## BMP15 (Bone morphogenetic protein 15), Bos taurus

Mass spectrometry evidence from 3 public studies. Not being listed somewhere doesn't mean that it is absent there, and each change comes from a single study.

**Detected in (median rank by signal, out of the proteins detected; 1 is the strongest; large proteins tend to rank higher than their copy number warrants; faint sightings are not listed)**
- oocytes: #320 of 840 (1 study)
- 4-6 cell embryo: #620 of 1600 (1 study)
- 8-12 cell embryo: #770 of 1600 (1 study)
- blastocyst: #1600 of 2300 (1 study)